Title: Sodium/potassium-transporting ATPase subunit alpha-2 (ATP1A2), Bos taurus [A2VDL6]

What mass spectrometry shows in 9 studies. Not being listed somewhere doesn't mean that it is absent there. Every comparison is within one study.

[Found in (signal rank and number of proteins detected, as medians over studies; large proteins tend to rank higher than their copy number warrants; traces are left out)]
- cerebral cortex | rank 13 of 1200 (1 study)
- arcuate nucleus | rank 200 of 4300 (1 study)
- testis | rank 670 of 4400 (1 study)
- skeletal muscle | rank 580 of 940 (1 study)
- kidney | rank 1800 of 5200 (1 study)
- anterior pituitary | rank 1600 of 3800 (1 study)
- granulosa cells | rank 2100 of 4100 (1 study)

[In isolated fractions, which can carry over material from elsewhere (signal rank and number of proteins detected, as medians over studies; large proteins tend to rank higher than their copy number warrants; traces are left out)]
- rod outer segments, membranes | rank 200 of 2900 (1 study)
- heart, mitochondria | rank 990 of 3500 (1 study)

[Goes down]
- anterior pituitary gland of 21-week-old Angus heifer calves | high plane of nutrition vs moderate plane of nutrition | 1.5-fold (n=12)